Title: Nt5dc1 – 5'-nucleotidase domain-containing protein 1, Rattus norvegicus

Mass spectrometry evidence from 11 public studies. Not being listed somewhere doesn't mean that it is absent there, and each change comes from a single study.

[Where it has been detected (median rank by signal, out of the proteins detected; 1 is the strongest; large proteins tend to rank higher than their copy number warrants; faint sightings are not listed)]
- spermatocytes | #1200 of 4300 (1 study)
- spermatids | #1300 of 4200 (1 study)
- NR8383 cells | #2000 of 6000 (1 study)
- thymus | #1700 of 3800 (1 study)
- kidney | #2500 of 7300 (3 studies, 1900 to 3600)
- heart primordium | #2500 of 7200 (1 study)
- lung | #3200 of 7600 (2 studies, 2000 to 4400)
- PC12 cells | #2600 of 3900 (1 study)
- primitive heart tube | #4500 of 7100 (1 study)
- neurointermediate lobe of pituitary | #4800 of 7800 (1 study)

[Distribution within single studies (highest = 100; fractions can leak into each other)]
- testis 100, kidney 51, lung 46, skeletal muscle 15

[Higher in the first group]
- 3D spheroid culture vs 2D monolayer culture [primary cells from DMBA-induced mammary tumours of female Wistar rats, expanded in culture]: 1.5x (n=5)

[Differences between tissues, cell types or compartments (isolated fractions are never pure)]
- leg muscle vs kidney [Rattus norvegicus]: 3x lower (n=4)
- testis vs kidney [Rattus norvegicus]: 2x higher (n=4)